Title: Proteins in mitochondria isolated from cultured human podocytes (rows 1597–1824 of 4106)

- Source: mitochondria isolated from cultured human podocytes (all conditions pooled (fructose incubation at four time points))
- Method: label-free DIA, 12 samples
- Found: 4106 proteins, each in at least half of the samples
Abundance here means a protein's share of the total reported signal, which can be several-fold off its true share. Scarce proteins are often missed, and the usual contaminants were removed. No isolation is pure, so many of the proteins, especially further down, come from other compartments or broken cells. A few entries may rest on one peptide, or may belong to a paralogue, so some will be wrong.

1597. Rho guanine nucleotide exchange factor 2 (ARHGEF2); 81 ppm, known location: cytoplasm and cytoskeleton
1598. Ubiquinol-cytochrome c reductase complex assembly factor 4 (UQCC4); 81 ppm, known location: mitochondrion
1599. Protein cornichon homolog 4 (CNIH4); 81 ppm, known location: membrane and endoplasmic reticulum
1600. HLA class II histocompatibility antigen gamma chain (CD74); 81 ppm, known location: cell membrane and endoplasmic reticulum
1601. UDP-galactose translocator (SLC35A2); 80 ppm, known location: endoplasmic reticulum and Golgi
1602. 5'-nucleotidase (NT5E); 80 ppm, known location: cell membrane
1603. Ras-related protein Rab-35 (RAB35); 80 ppm, known location: cell membrane and membrane
1604. CD9 antigen (CD9); 80 ppm, known location: cell membrane and membrane
1605. Small VCP/p97-interacting protein (SVIP); 80 ppm, known location: membrane and smooth endoplasmic reticulum membrane
1606. Presenilin-1 (PSEN1/PSEN2); 80 ppm, known location: endoplasmic reticulum and Golgi
1607. Chitinase domain-containing protein 1 (CHID1); 80 ppm, known location: secreted and lysosome
1608. Ras-related protein Rab-7L1 (RAB29); 80 ppm, known location: cell membrane and cytoplasm
1609. Partitioning defective 6 homolog beta (PARD6B); 80 ppm, known location: cytoplasm and cell membrane
1610. Pre-mRNA-processing-splicing factor 8 (PRPF8); 80 ppm, known location: nucleus
1611. Chromobox protein homolog 3 (CBX3); 80 ppm, known location: nucleus
1612. DnaJ homolog subfamily C member 1 (DNAJC1); 80 ppm, known location: endoplasmic reticulum and nucleus
1613. U2 snRNP-associated SURP motif-containing protein (U2SURP); 80 ppm, known location: nucleus
1614. Kinesin heavy chain isoform 5C (KIF5C/KIF5B/KIF5A); 79 ppm, known location: cytoplasm and cytoskeleton
1615. Translocating chain-associated membrane protein 1 (TRAM1); 79 ppm, known location: endoplasmic reticulum
1616. Volume-regulated anion channel subunit LRRC8A (LRRC8A); 79 ppm, known location: cell membrane and lysosome
1617. CCN family member 1 (CCN1); 79 ppm, known location: secreted
1618. Supervillin (SVIL); 79 ppm, known location: cell membrane and cytoplasm
1619. Mitochondrial calcium uniporter regulator 1 (MCUR1); 79 ppm, known location: mitochondrion
1620. Protein numb homolog (NUMB); 79 ppm, known location: cell membrane and endosome membrane
1621. Heat shock 70 kDa protein 13 (HSPA13); 79 ppm, known location: microsome and endoplasmic reticulum
1622. Amine oxidase [flavin-containing] A (MAOA); 79 ppm, known location: mitochondrion
1623. Renin receptor (ATP6AP2); 79 ppm, known location: endoplasmic reticulum and lysosome
1624. Chitobiosyldiphosphodolichol beta-mannosyltransferase (ALG1); 79 ppm, known location: endoplasmic reticulum
1625. Triple functional domain protein (TRIO); 79 ppm, known location: cytoplasm and cell projection
1626. GrpE protein homolog 2, mitochondrial (GRPEL2); 79 ppm, known location: mitochondrion
1627. Phenylalanine--tRNA ligase, mitochondrial (FARS2); 78 ppm, known location: mitochondrion
1628. Twinfilin-1 (TWF1); 78 ppm, known location: cytoplasm and cytoskeleton
1629. RNA cytidine acetyltransferase (NAT10); 78 ppm, known location: nucleus and nucleolus
1630. Scaffold attachment factor B2 (SAFB2); 78 ppm, known location: cytoplasm and nucleus
1631. Nucleolar and coiled-body phosphoprotein 1 (NOLC1); 78 ppm, known location: nucleus and nucleolus
1632. Alpha-internexin (INA); 78 ppm
1633. Pre-mRNA-splicing factor SPF27 (BCAS2); 78 ppm, known location: nucleus and nucleolus
1634. LYR motif-containing protein 2 (LYRM2); 78 ppm, known location: mitochondrion
1635. Complex I assembly factor TMEM126B, mitochondrial (TMEM126B); 78 ppm, known location: mitochondrion
1636. SWI/SNF-related matrix-associated actin-dependent regulator of chromatin subfamily A member 2 (SMARCA2/SMARCA4); 78 ppm, known location: nucleus
1637. Borealin (CDCA8); 78 ppm, known location: nucleus and nucleolus
1638. Syntaxin-binding protein 2 (STXBP2); 78 ppm
1639. Transforming growth factor beta-1-induced transcript 1 protein (TGFB1I1); 78 ppm, known location: cell junction and focal adhesion
1640. Gamma-soluble NSF attachment protein (NAPG); 77 ppm, known location: membrane and Golgi
1641. Refilin-B (RFLNB); 77 ppm, known location: cytoplasm and cytoskeleton
1642. DNA replication licensing factor MCM4 (MCM4); 77 ppm, known location: nucleus and chromosome
1643. Mitochondrial chaperone BCS1 (BCS1L); 77 ppm, known location: mitochondrion
1644. Peroxisomal membrane protein 2 (PXMP2); 76 ppm, known location: peroxisome
1645. Dolichyl-phosphate beta-glucosyltransferase (ALG5); 76 ppm, known location: endoplasmic reticulum
1646. Alpha-ketoglutarate-dependent dioxygenase alkB homolog 7, mitochondrial (ALKBH7); 76 ppm, known location: mitochondrion
1647. 5-taurinomethyluridine-[tRNA] synthase subunit GTPB3, mitochondrial (GTPBP3); 76 ppm, known location: mitochondrion and cytoplasm
1648. Bcl-2-like protein 12 (BCL2L12); 76 ppm
1649. Ubiquitin domain-containing protein 1 (UBTD1/UBTD2); 76 ppm
1650. Acyl-coenzyme A thioesterase MBLAC2 (MBLAC2); 76 ppm, known location: endoplasmic reticulum and cell membrane
1651. Actin-related protein 2/3 complex subunit 1B (ARPC1B); 76 ppm, known location: cytoplasm and cytoskeleton
1652. 28S rRNA (cytosine(4447)-C(5))-methyltransferase (NOP2); 76 ppm, known location: nucleus and nucleolus
1653. 3-oxoacyl-[acyl-carrier-protein] synthase, mitochondrial (OXSM); 76 ppm, known location: mitochondrion
1654. Importin subunit alpha-1 (KPNA2); 75 ppm, known location: cytoplasm and nucleus
1655. S-adenosylhomocysteine hydrolase-like protein 1 (AHCYL1); 75 ppm, known location: endoplasmic reticulum and cytoplasm
1656. Protein canopy homolog 3 (CNPY3); 75 ppm, known location: endoplasmic reticulum
1657. ORM1-like protein 2 (ORMDL2); 75 ppm, known location: endoplasmic reticulum
1658. Desmoplakin (DSP); 75 ppm, known location: cell junction and desmosome
1659. Occludin (OCLN); 75 ppm, known location: cell membrane and cell junction
1660. Oxysterol-binding protein-related protein 8 (OSBPL8); 75 ppm, known location: endoplasmic reticulum and nucleus
1661. Vesicle-associated membrane protein 2 (VAMP2); 75 ppm, known location: cytoplasmic vesicle and secretory vesicle
1662. DNA mismatch repair protein Msh6 (MSH6); 75 ppm, known location: nucleus and chromosome
1663. Mitogen-activated protein kinase 13 (MAPK13/MAPK8/MAPK9/…); 75 ppm, seen in 9 of 12
1664. Fatty acid CoA ligase Acsl3 (ACSL3); 75 ppm, known location: mitochondrion and peroxisome
1665. Agrin (AGRN); 75 ppm, known location: secreted and extracellular space
1666. Lysocardiolipin acyltransferase 1 (LCLAT1); 75 ppm, known location: endoplasmic reticulum
1667. Syntaxin-3 (STX3); 75 ppm, known location: apical cell membrane and nucleus
1668. Calcium-independent phospholipase A2-gamma (PNPLA8); 75 ppm, known location: endoplasmic reticulum and mitochondrion
1669. All-trans-retinol 13,14-reductase (RETSAT); 74 ppm, known location: endoplasmic reticulum
1670. Volume-regulated anion channel subunit LRRC8E (LRRC8E); 74 ppm, known location: cell membrane and endoplasmic reticulum
1671. RNA-binding protein EWS (EWSR1); 74 ppm, known location: nucleus and cytoplasm
1672. Solute carrier family 35 member F6 (SLC35F6); 74 ppm, known location: mitochondrion and lysosome
1673. Structural maintenance of chromosomes protein 3 (SMC3); 74 ppm, known location: nucleus and chromosome
1674. Choline dehydrogenase, mitochondrial (CHDH); 74 ppm, known location: mitochondrion
1675. Splicing factor 1 (SF1); 74 ppm, known location: nucleus
1676. NADPH-dependent 3-demethoxyubiquinone 3-hydroxylase, mitochondrial (COQ7); 74 ppm, known location: mitochondrion and nucleus
1677. Katanin p60 ATPase-containing subunit A-like 2 (KATNAL2); 74 ppm, known location: cytoplasm and cytoskeleton
1678. Vesicle transport through interaction with t-SNAREs homolog 1B (VTI1B); 74 ppm, known location: early endosome membrane and late endosome membrane
1679. Lipid droplet-regulating VLDL assembly factor AUP1 (AUP1); 74 ppm, known location: endoplasmic reticulum and lipid droplet
1680. Nuclear pore complex protein Nup153 (NUP153); 74 ppm, known location: nucleus and nuclear pore complex
1681. WW domain-binding protein 11 (WBP11); 73 ppm, known location: nucleus and cytoplasm
1682. Protein CEBPZOS (CEBPZOS); 73 ppm, known location: mitochondrion
1683. Transformer-2 protein homolog beta (TRA2B); 73 ppm, known location: nucleus
1684. MAGUK p55 subfamily member 2 (MPP2); 73 ppm, known location: cytoplasm and cytoskeleton
1685. Heme oxygenase 1 (HMOX1); 73 ppm, known location: endoplasmic reticulum
1686. Golgi SNAP receptor complex member 2 (GOSR2); 73 ppm, known location: Golgi and endoplasmic reticulum
1687. Iron-sulfur cluster co-chaperone protein HscB (HSCB); 73 ppm, known location: cytoplasm and mitochondrion
1688. E3 ubiquitin-protein ligase MARCHF5 (MARCHF5); 73 ppm, known location: mitochondrion and endoplasmic reticulum
1689. L-2-hydroxyglutarate dehydrogenase, mitochondrial (L2HGDH); 73 ppm, known location: mitochondrion
1690. Hydroxyacylglutathione hydrolase, mitochondrial (HAGH); 72 ppm, known location: mitochondrion and cytoplasm
1691. Nucleoporin NDC1 (NDC1); 72 ppm, known location: nucleus and nuclear pore complex
1692. Iron-sulfur cluster assembly 1 homolog, mitochondrial (ISCA1); 72 ppm, known location: mitochondrion
1693. RNA cytosine C(5)-methyltransferase NSUN2 (NSUN2); 72 ppm, known location: nucleus and nucleolus
1694. Iron-sulfur cluster transfer protein NUBPL (NUBPL); 72 ppm, known location: mitochondrion
1695. Alpha-centractin (ACTR1A); 72 ppm, known location: cytoplasm and cytoskeleton
1696. Endoplasmic reticulum metallopeptidase 1 (ERMP1); 72 ppm, known location: endoplasmic reticulum
1697. Transmembrane protein 230 (TMEM230); 72 ppm, known location: membrane and Golgi
1698. Calcium-transporting ATPase type 2C member 1 (ATP2C1); 72 ppm, known location: Golgi
1699. Osteopetrosis-associated transmembrane protein 1 (OSTM1); 72 ppm, known location: lysosome
1700. TAR DNA-binding protein 43 (TARDBP); 72 ppm, known location: nucleus and cytoplasm
1701. Receptor-type tyrosine-protein phosphatase kappa (PTPRK); 71 ppm, known location: cell junction and adherens junction
1702. Ran-binding protein 6 (RANBP6); 71 ppm, known location: cytoplasm and nucleus
1703. Nucleoprotein TPR (TPR); 71 ppm, known location: nucleus and nuclear pore complex
1704. ELMO domain-containing protein 2 (ELMOD2); 71 ppm
1705. DNA repair protein RAD50 (RAD50); 71 ppm, known location: nucleus and chromosome
1706. 2-iminobutanoate/2-iminopropanoate deaminase (RIDA); 71 ppm, known location: cytoplasm and nucleus
1707. Small COPII coat GTPase SAR1A (SAR1A); 71 ppm, known location: endoplasmic reticulum and Golgi
1708. Equilibrative nucleobase transporter 1 (SLC43A3); 71 ppm, known location: basolateral cell membrane
1709. Inosine-5'-monophosphate dehydrogenase 2 (IMPDH2); 71 ppm, known location: cytoplasm and nucleus
1710. Bis(5'-adenosyl)-triphosphatase ENPP4 (ENPP4); 71 ppm, known location: cell membrane
1711. Magnesium transporter MRS2 homolog, mitochondrial (MRS2); 71 ppm, known location: mitochondrion
1712. Transport and Golgi organization protein 1 homolog (MIA3); 71 ppm, known location: endoplasmic reticulum
1713. Transcription termination factor 3, mitochondrial (MTERF3); 71 ppm, known location: mitochondrion
1714. Galectin-8 (LGALS8); 70 ppm, known location: cytoplasmic vesicle and cytoplasm
1715. Alpha-1,3/1,6-mannosyltransferase ALG2 (ALG2); 70 ppm, known location: endoplasmic reticulum
1716. Ras-related protein Rab-27A (RAB27A); 70 ppm, known location: membrane and melanosome
1717. Thioredoxin-related transmembrane protein 2 (TMX2); 70 ppm, known location: endoplasmic reticulum and mitochondrion
1718. Thioredoxin, mitochondrial (TXN2); 70 ppm, known location: mitochondrion
1719. Mitofusin-1 (MFN1); 70 ppm, known location: mitochondrion and cytoplasm
1720. Piezo-type mechanosensitive ion channel component 1 (PIEZO1); 70 ppm, known location: endoplasmic reticulum and cell membrane
1721. Protein FAM234A (FAM234A); 70 ppm, known location: membrane
1722. Syntaxin-16 (STX16); 70 ppm, known location: Golgi and cytoplasm
1723. tRNA (adenine(58)-N(1))-methyltransferase, mitochondrial (TRMT61B); 70 ppm, known location: mitochondrion
1724. Valine--tRNA ligase, mitochondrial (VARS2); 70 ppm, known location: mitochondrion
1725. Cleavage stimulation factor subunit 2 (CSTF2/CSTF2T); 69 ppm, known location: nucleus
1726. Rac GTPase-activating protein 1 (RACGAP1); 69 ppm, known location: nucleus and cytoplasm
1727. UDP-glucose:glycoprotein glucosyltransferase 2 (UGGT2); 69 ppm, known location: endoplasmic reticulum
1728. Endogenous retrovirus group K member 19 Pol protein (ERVK-19/HERVK_113/ERVK-25/…); 69 ppm
1729. U2 small nuclear ribonucleoprotein A' (SNRPA1); 69 ppm, known location: nucleus
1730. Splicing factor 3A subunit 2 (SF3A2); 69 ppm, known location: nucleus
1731. ICOS ligand (ICOSLG); 69 ppm, known location: cell membrane
1732. SWI/SNF complex subunit SMARCC2 (SMARCC2); 69 ppm, known location: nucleus
1733. BAR/IMD domain-containing adapter protein 2 (BAIAP2); 69 ppm, known location: cytoplasm and membrane
1734. Importin subunit beta-1 (KPNB1); 69 ppm, known location: cytoplasm and nucleus
1735. Large ribosomal subunit protein bL35m (MRPL35); 69 ppm, known location: mitochondrion
1736. SPARC (SPARC); 69 ppm, known location: secreted and extracellular space
1737. TraB domain-containing protein (TRABD); 69 ppm
1738. Mitochondrial ubiquitin ligase activator of NFKB 1 (MUL1); 69 ppm, known location: mitochondrion and peroxisome
1739. Bromodomain-containing protein 4 (BRD4/BRD3); 68 ppm, known location: nucleus and chromosome
1740. Anoctamin-6 (ANO6); 68 ppm, known location: cell membrane
1741. Cytoplasmic dynein 1 heavy chain 1 (DYNC1H1); 68 ppm, known location: cytoplasm and cytoskeleton
1742. Protein O-linked-mannose beta-1,2-N-acetylglucosaminyltransferase 1 (POMGNT1); 68 ppm, known location: Golgi
1743. Ras-related protein Rab-24 (RAB24); 68 ppm, known location: cytoplasm and cytosol
1744. Mitochondrial ribosome-associated GTPase 2 (MTG2); 68 ppm, known location: mitochondrion
1745. Afadin (AFDN); 68 ppm, known location: cell junction and adherens junction
1746. SWI/SNF-related matrix-associated actin-dependent regulator of chromatin subfamily D member 2 (SMARCD2); 68 ppm, known location: nucleus
1747. Syntaxin-11 (STX11); 68 ppm, known location: membrane and Golgi
1748. Acyl-CoA-binding domain-containing protein 5 (ACBD5); 68 ppm, known location: peroxisome
1749. Cleavage and polyadenylation specificity factor subunit 7 (CPSF7); 68 ppm, known location: nucleus and cytoplasm
1750. Spartin (SPART); 68 ppm, known location: cytoplasm and midbody
1751. Heparan sulfate 2-O-sulfotransferase 1 (HS2ST1); 68 ppm, known location: Golgi
1752. Heterogeneous nuclear ribonucleoprotein U-like protein 2 (HNRNPUL2); 68 ppm, known location: nucleus
1753. Lysyl oxidase homolog 2 (LOXL2); 68 ppm, known location: secreted and extracellular space
1754. EH domain-containing protein 1 (EHD1/EHD3); 68 ppm, known location: recycling endosome membrane and early endosome membrane
1755. Liprin-beta-1 (PPFIBP1/PPFIBP2); 67 ppm, known location: cytoplasm and cell cortex
1756. Calpain-5 (CAPN5); 67 ppm
1757. Pinin (PNN); 67 ppm, known location: nucleus and cell junction
1758. Double-stranded RNA-binding protein Staufen homolog 1 (STAU1); 67 ppm, known location: cytoplasm and rough endoplasmic reticulum
1759. C-type mannose receptor 2 (MRC2); 67 ppm, known location: membrane
1760. Pseudouridylate synthase TRUB1 (TRUB1); 67 ppm, known location: nucleus and cytoplasm
1761. PDZ domain-containing protein 11 (PDZD11); 67 ppm, known location: secreted and cytoplasm
1762. Nucleolar protein 16 (NOP16); 67 ppm, known location: nucleus and nucleolus
1763. Palmitoyltransferase ZDHHC20 (ZDHHC20); 67 ppm, known location: Golgi and cell membrane
1764. Solute carrier family 25 member 32 (SLC25A32); 67 ppm, known location: mitochondrion
1765. Acyl-CoA (8-3)-desaturase (FADS1); 67 ppm, known location: endoplasmic reticulum and mitochondrion
1766. Ubiquitin carboxyl-terminal hydrolase isozyme L1 (UCHL1); 66 ppm, known location: cytoplasm and endoplasmic reticulum
1767. Putative RNA-binding protein Luc7-like 2 (LUC7L2); 66 ppm, known location: nucleus and nucleoplasm
1768. Fatty acid desaturase 3 (FADS3); 66 ppm, known location: endoplasmic reticulum
1769. Elongation factor 1-gamma (EEF1G); 66 ppm
1770. Metal cation symporter ZIP14 (SLC39A14); 66 ppm, known location: cell membrane and apical cell membrane
1771. SUN domain-containing protein 2 (SUN2); 66 ppm, known location: nucleus and endosome membrane
1772. Short-chain specific acyl-CoA dehydrogenase, mitochondrial (ACADS); 66 ppm, known location: mitochondrion
1773. Transforming growth factor beta-2 proprotein (TGFB2); 66 ppm, known location: secreted and extracellular space
1774. Mothers against decapentaplegic homolog 1 (SMAD1/SMAD5); 66 ppm, known location: cytoplasm and nucleus
1775. ATP-binding cassette sub-family E member 1 (ABCE1); 66 ppm, known location: cytoplasm and mitochondrion
1776. V-type proton ATPase subunit F (ATP6V1F); 66 ppm, known location: cytoplasmic vesicle and secretory vesicle
1777. High mobility group protein B3 (HMGB3); 66 ppm, known location: nucleus and chromosome
1778. RNA-binding protein FXR1 (FXR1/FXR2); 66 ppm, known location: cytoplasm and cytoplasmic ribonucleoprotein granule
1779. Glycosaminoglycan xylosylkinase (FAM20B); 66 ppm, known location: Golgi
1780. Anoctamin-10 (ANO10); 66 ppm, known location: cell membrane
1781. 3-ketodihydrosphingosine reductase (KDSR); 66 ppm, known location: endoplasmic reticulum
1782. Polyglutamine-binding protein 1 (PQBP1); 66 ppm, known location: nucleus and cytoplasmic granule
1783. ATP-dependent 6-phosphofructokinase, muscle type (PFKM/PFKL/PFKP); 66 ppm, known location: cytoplasm
1784. Triosephosphate isomerase (TPI1); 66 ppm, known location: cytoplasm
1785. Large proline-rich protein BAG6 (BAG6); 66 ppm, known location: cytoplasm and cytosol
1786. Cancer-related nucleoside-triphosphatase (NTPCR); 66 ppm
1787. pre-rRNA 2'-O-ribose RNA methyltransferase FTSJ3 (FTSJ3); 66 ppm, known location: nucleus and nucleolus
1788. Coiled-coil domain-containing protein 7 (CCDC7); 65 ppm, seen in 11 of 12
1789. Sorting nexin-3 (SNX3); 65 ppm, known location: early endosome and cytoplasmic vesicle
1790. Pescadillo homolog (PES1); 65 ppm, known location: nucleus and nucleolus
1791. Small nuclear ribonucleoprotein Sm D1 (SNRPD1); 65 ppm, known location: cytoplasm and cytosol
1792. 26S proteasome regulatory subunit 8 (PSMC5); 65 ppm, known location: cytoplasm and nucleus
1793. Pre-mRNA-processing factor 40 homolog A (PRPF40A); 65 ppm, known location: nucleus
1794. EF-hand domain-containing protein D2 (EFHD2); 65 ppm, known location: membrane raft
1795. Tumor necrosis factor receptor superfamily member 12A (TNFRSF12A); 65 ppm, known location: membrane
1796. [Pyruvate dehydrogenase (acetyl-transferring)] kinase isozyme 2, mitochondrial (PDK2); 65 ppm, known location: mitochondrion
1797. Probable rRNA-processing protein EBP2 (EBNA1BP2); 65 ppm, known location: nucleus and nucleolus
1798. Deoxyguanosine kinase, mitochondrial (DGUOK); 65 ppm, known location: mitochondrion
1799. Splicing factor U2AF 65 kDa subunit (U2AF2); 65 ppm, known location: nucleus
1800. Endoplasmic reticulum lectin 1 (ERLEC1); 65 ppm, known location: endoplasmic reticulum
1801. Derlin-2 (DERL2); 65 ppm, known location: endoplasmic reticulum
1802. Mitochondrial assembly of ribosomal large subunit protein 1 (MALSU1); 65 ppm, known location: mitochondrion
1803. ELKS/Rab6-interacting/CAST family member 1 (ERC1); 65 ppm, known location: cytoplasm and cytoskeleton
1804. Golgin subfamily A member 3 (GOLGA3); 65 ppm, known location: cytoplasm and Golgi
1805. Histone H1.1 (H1-1); 65 ppm, known location: nucleus and chromosome
1806. Calmegin (CLGN); 65 ppm, known location: endoplasmic reticulum
1807. E3 ubiquitin-protein ligase AMFR (AMFR); 64 ppm, known location: endoplasmic reticulum
1808. BET1-like protein (BET1L); 64 ppm, known location: Golgi
1809. Transmembrane emp24 domain-containing protein 4 (TMED4); 64 ppm, known location: endoplasmic reticulum
1810. Metal transporter CNNM3 (CNNM3); 64 ppm, known location: cell membrane
1811. Cysteine-rich and transmembrane domain-containing protein 1 (CYSTM1); 64 ppm, known location: membrane
1812. UDP-glucose 6-dehydrogenase (UGDH); 64 ppm
1813. Zinc finger protein 185 (ZNF185); 64 ppm, known location: cytoplasm and cytoskeleton
1814. Regulator of G-protein signaling 20 (RGS20); 64 ppm, known location: membrane and nucleus
1815. Ribosomal RNA small subunit methyltransferase NEP1 (EMG1); 64 ppm, known location: nucleus and nucleolus
1816. Gamma-glutamyl hydrolase (GGH); 64 ppm, known location: secreted and extracellular space
1817. Solute carrier family 12 member 7 (SLC12A7); 64 ppm, known location: cell membrane
1818. Trans-Golgi network integral membrane protein 2 (TGOLN2); 64 ppm, known location: cell membrane and Golgi
1819. Unconventional myosin-VI (MYO6); 64 ppm, known location: Golgi and nucleus
1820. Xylosyltransferase 2 (XYLT2); 64 ppm, known location: Golgi and secreted
1821. Transmembrane protein 177 (TMEM177); 63 ppm, known location: mitochondrion
1822. Syndecan-2 (SDC2); 63 ppm, known location: membrane
1823. Acyl-coenzyme A thioesterase 8 (ACOT8); 63 ppm, known location: peroxisome
1824. Transcription elongation factor, mitochondrial (TEFM); 63 ppm, known location: mitochondrion